## Su(dx) – E3 ubiquitin-protein ligase Su(dx), Drosophila melanogaster

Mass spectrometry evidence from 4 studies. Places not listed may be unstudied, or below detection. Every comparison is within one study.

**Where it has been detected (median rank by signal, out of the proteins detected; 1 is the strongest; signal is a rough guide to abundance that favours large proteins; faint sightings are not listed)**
S2R+ cells [#2400 of 4200 (1 study)]
head [#2900 of 5800 (2 studies, 2600 to 3300)]
larva [#3300 of 5000 (1 study)]
prepupa [#4300 of 6900 (1 study)]